## Protein content of Halobacterium salinarum NRC-1 cell envelope extracts kept in basal salt solution (1 to 142 of 285)

Cell envelopes of the extremely halophilic archaeon Halobacterium salinarum NRC-1 were purified from stationary-phase cultures by centrifugation, ultracentrifugation and a sucrose gradient. They were then held in basal salt solution (the growth medium's salts without organics) for 65 hours in the dark. These extracts are non-living stand-ins for dead microbial remains in salt brines, studied for how well protein biosignatures survive. Membrane proteins were recovered by methanol/chloroform extraction and digested with trypsin for mass spectrometry.

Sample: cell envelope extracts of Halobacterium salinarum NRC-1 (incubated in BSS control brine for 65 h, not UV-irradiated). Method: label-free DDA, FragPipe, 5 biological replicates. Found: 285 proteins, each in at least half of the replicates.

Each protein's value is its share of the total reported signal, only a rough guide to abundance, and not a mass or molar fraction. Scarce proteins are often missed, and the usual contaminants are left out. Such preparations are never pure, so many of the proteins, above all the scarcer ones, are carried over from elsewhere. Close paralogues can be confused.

| rank | gene name | protein | amount (ppm) |
| --- | --- | --- | --- |
| 1 | bop | Bacteriorhodopsin | 59000 |
| 2 | edp | Proteinase IV homolog | 55000 |
| 3 | csg | Cell surface glycoprotein | 46000 |
| 4 | tatA | Sec-independent protein translocase proteinTatA | 37000 |
| 5 | flaA2 | Flagellin A2 | 34000 |
| 6 | VNG_1934H | Secreted glycoprotein | 32000 |
| 7 | arcD | Arginine/ornithine antiporter ArcD | 30000 |
| 8 | htpX | Protease HtpX homolog | 22000 |
| 9 | flaB3 | Flagellin B3 | 21000 |
| 10 | hcpE | Halocyanin HcpE | 20000 |
| 11 | fer5 | Ferredoxin (2Fe-2S) | 20000 |
| 12 | flaB1 | Flagellin B1 | 18000 |
| 13 | secD | Protein-export membrane protein SecD | 17000 |
| 14 | petD | Cytochrome bc1 complex cytochrome b/c subunit | 16000 |
| 15 | htr1 | Sensory rhodopsin I transducer | 15000 |
| 16 | htr3 | Htr3 transducer | 15000 |
| 17 | VNG_2509H | Uncharacterized protein | 14000 |
| 18 | nosY | ABC-type transport system permease protein | 13000 |
| 19 | coxA2 | Cytochrome c oxidase polypeptide 1 | 13000 |
| 20 | nuoL | F420H2:quinone oxidoreductase chain L | 13000 |
| 21 | flaA1a | Flagellin A1 | 13000 |
| 22 | VNG_0585H | Uncharacterized protein | 13000 |
| 23 | VNG_1475C | CARDB domain-containing protein | 13000 |
| 24 | VNG_0001H | Secreted glycoprotein | 9500 |
| 25 | cosT | Transducer protein CosT | 9000 |
| 26 | secY | Protein translocase subunit SecY | 8300 |
| 27 | htr8 | Htr8 transducer | 7500 |
| 28 | secF | Protein-export membrane protein SecF | 7500 |
| 29 | nhaC1 | Na+/H+ antiporter | 7300 |
| 30 | tot | dolichyl-phosphooligosaccharide-protein glycotransferase | 7000 |
| 31 | htr4 | Transducer protein Htr4 | 6900 |
| 32 | pstC1 | Phosphate transport system permease protein | 6600 |
| 33 | ndhG4 | NADH dehydrogenase/oxidoreductase | 6600 |
| 34 | coxC | Cox-type terminal oxidase subunit III | 6600 |
| 35 | VNG_0352H | Homolog to Sec-independent protein translocasesubunit TatA | 6500 |
| 36 | VNG_0303G | Archaeal Lon protease | 6500 |
| 37 | dppC2 | ABC-type transport system permease protein(Probable substrate dipeptide/oligopeptide) | 6200 |
| 38 | cyb | Cytochrome b6 | 6200 |
| 39 | VNG_6268C | OPT family transport protein | 6100 |
| 40 | VNG_2285C | Preflagellin peptidase C-terminal domain-containing protein | 6000 |
| 41 | VNG_0992H | Secreted glycoprotein | 5800 |
| 42 | hdrD | Heterodisulfide reductase | 5700 |
| 43 | htr6 | Htr6 transducer | 5600 |
| 44 | VNG_6251H | DUF2078 family protein | 5600 |
| 45 | mrpD2 | Mrp-type sodium/proton antiporter system subunitD2 | 5500 |
| 46 | VNG_0555C | DUF2298 family protein | 5500 |
| 47 | pstA1 | Phosphate transport system permease protein PstA | 5400 |
| 48 | htr2 | Sensory rhodopsin II transducer | 5300 |
| 49 | VNG_1440H | Uncharacterized protein | 5000 |
| 50 | VNG_1034H | Uncharacterized protein | 4800 |
| 51 | VNG_2121C | DUF502 family protein | 4700 |
| 52 | VNG_2678H | Secreted glycoprotein | 4500 |
| 53 | VNG_0573C | Blue (type 1) copper domain-containing protein | 4500 |
| 54 | nolB | NADH dehydrogenase-like complex subunit A | 4300 |
| 55 | atpI | A-type ATP synthase subunit I | 4300 |
| 56 | VNG_2019C | M50 family metalloprotease | 4200 |
| 57 | VNG_0359C | Ribonuclease BN | 4100 |
| 58 | VNG_1476C | RND superfamily permease | 4000 |
| 59 | pstC2 | Phosphate transport system permease protein | 4000 |
| 60 | VNG_0331H | DUF3007 family protein | 4000 |
| 61 | pstA2 | Phosphate transport system permease protein PstA | 4000 |
| 62 | atpK | H+-transporting ATP synthase subunit K | 3900 |
| 63 | VNG_2068C | Kef-type transport system | 3900 |
| 64 | VNG_0003C | ABC transporter permease | 3800 |
| 65 | htr14 | Htr14 transducer | 3700 |
| 66 | VNG_0322H | NfeD domain protein | 3600 |
| 67 | nhaC3 | Probable NhaC-type sodium/proton antiporter | 3600 |
| 68 | VNG_1655H | DUF8060 domain-containing protein | 3100 |
| 69 | putP | Proline permease | 3000 |
| 70 | cydA | CydA | 2900 |
| 71 | VNG_0578H | DUF7313 domain-containing protein | 2900 |
| 72 | coxA1 | Cytochrome c oxidase subunit I | 2800 |
| 73 | hcpB | Halocyanin-like | 2800 |
| 74 | VNG_0537C | TRAP-type transport system permease protein | 2700 |
| 75 | VNG_0005H | Dolichyl-diphosphooligosaccharide--protein glycosyltransferase | 2700 |
| 76 | VNG_0759H | Lipoprotein | 2600 |
| 77 | VNG_0727C | MATE efflux family protein | 2600 |
| 78 | hlp | DUF21/CBS domain protein | 2500 |
| 79 | pchA | Potassium channel homolog | 2500 |
| 80 | mrpE | Mrp-type sodium/proton antiporter system subunit | 2500 |
| 81 | ndhG3 | NADH dehydrogenase/oxidoreductase | 2400 |
| 82 | trp1 | ABC transport protein | 2300 |
| 83 | sdhD | Membrane anchor | 2200 |
| 84 | htlB | DUF106 family protein | 2200 |
| 85 | VNG_0361C | Rhomboid family protease | 2200 |
| 86 | VNG_6008H | Vng6008h | 2200 |
| 87 | VNG_2380H | Uncharacterized protein | 2100 |
| 88 | dppB2 | ABC-type transport system permease protein(Probable substrate dipeptide/oligopeptide) | 2100 |
| 89 | dppB1 | ABC-type transport system permease protein(Probable substrate dipeptide/oligopeptide) | 2100 |
| 90 | VNG_7101 | YidE family protein | 2000 |
| 91 | htr18 | Htr18 transducer | 2000 |
| 92 | VNG_2113C | Mechanosensitive channel protein MscS | 2000 |
| 93 | VNG_1355H | DUF304 domain protein | 2000 |
| 94 | VNG_2324H | CPBP family intramembrane metalloprotease | 2000 |
| 95 | trp6 | Daunorubicin resistance ABC transporter ATP-binding protein | 1900 |
| 96 | VNG_1770C | Protein kinase domain-containing protein | 1900 |
| 97 | nuoM | F420H2:quinone oxidoreductase chain M | 1800 |
| 98 | VNG_0754C | Glutamate/valine-rich protein | 1800 |
| 99 | VNG_0690C | ABC-type transport system permease protein | 1800 |
| 100 | sop2 | Sensory rhodopsin-2 | 1700 |
| 101 | gtl | Dolichyl-phosphate glucosyltransferase AglJ | 1600 |
| 102 | coxB1 | cytochrome-c oxidase | 1600 |
| 103 | uraA | Xanthine/uracil permease family transportprotein | 1600 |
| 104 | secG | Preprotein translocase subunit SecG | 1500 |
| 105 | VNG_2089H | Ribonuclease BN | 1500 |
| 106 | VNG_2328H | Cox cluster protein | 1500 |
| 107 | VNG_1323C | Pectin lyase domain protein | 1400 |
| 108 | VNG_6208C | Vng6208c | 1400 |
| 109 | VNG_2413H | DoxX domain protein | 1300 |
| 110 | ugpE | Sn-glycerol-3-phosphate transport system permease | 1300 |
| 111 | dppC1 | ABC-type transport system permease protein(Probable substrate dipeptide/oligopeptide) | 1300 |
| 112 | VNG_0587H | DUF7319 domain-containing protein | 1300 |
| 113 | VNG_1484H | Uncharacterized protein | 1300 |
| 114 | VNG_2168C | Zinc metalloprotease | 1300 |
| 115 | VNG_0393C | DUF373 family protein | 1200 |
| 116 | flaB2 | Flagellin B2 | 1200 |
| 117 | yfmO2 | Major facilitator superfamily transport protein | 1200 |
| 118 | VNG_1353C | DUF304 domain protein | 1200 |
| 119 | rbsC2 | ABC-type transport system permease protein(Probable substrate sugar) | 1200 |
| 120 | VNG_2329C | Uncharacterized protein | 1200 |
| 121 | VNG_2180C | Signal transduction histidine kinase dimerisation/phosphoacceptor domain-containing protein | 1100 |
| 122 | VNG_0581H | DUF7315 domain-containing protein | 1100 |
| 123 | VNG_0262C | DHH/RecJ family phosphoesterase | 1100 |
| 124 | cat1 | Cationic amino acid transporter | 1100 |
| 125 | VNG_6302C | Vng6302c | 1100 |
| 126 | ndhG2 | NADH dehydrogenase/oxidoreductase | 1000 |
| 127 | nhaC4 | Probable NhaC-type sodium/proton antiporter | 1000 |
| 128 | htlA | AI-2E family transport protein | 960 |
| 129 | VNG_1234C | Sensor box histidine kinase | 960 |
| 130 | VNG_2012C | M50 family metalloprotease | 960 |
| 131 | rbsC1 | ABC-type transport system permease protein(Probable substrate sugar) | 940 |
| 132 | mrpB1 | Mrp-type sodium/proton antiporter system subunitB1 | 940 |
| 133 | VNG_2613H | Uncharacterized protein | 930 |
| 134 | VNG_0692C | ABC-type transport system permease protein | 920 |
| 135 | VNG_2677H | Probable secreted glycoprotein | 910 |
| 136 | dip2 | DNA damage-inducible protein | 910 |
| 137 | VNG_0913H | Uncharacterized protein | 910 |
| 138 | VNG_2154C | DUF373 family protein | 900 |
| 139 | VNG_1894C | ABC-type transport system permease protein | 890 |
| 140 | htr7 | Transducer protein Htr7 | 880 |
| 141 | exoM | Succinoglycan biosynthesis protein | 870 |
| 142 | gltP | Proton/sodium-glutamate symport protein | 870 |

Bacteriorhodopsin, the light-driven proton pump of the purple membrane, ranks first, with proteinase IV homolog and the surface-layer cell surface glycoprotein next; several flagellins are also among the most abundant. Components of protein export (TatA, SecD, SecY, SecF), respiratory chain subunits and many sensory rhodopsin and chemotaxis transducers (Htr proteins) are also present, as expected for an archaeal envelope. Values are each protein's share of the total protein signal, not absolute amounts.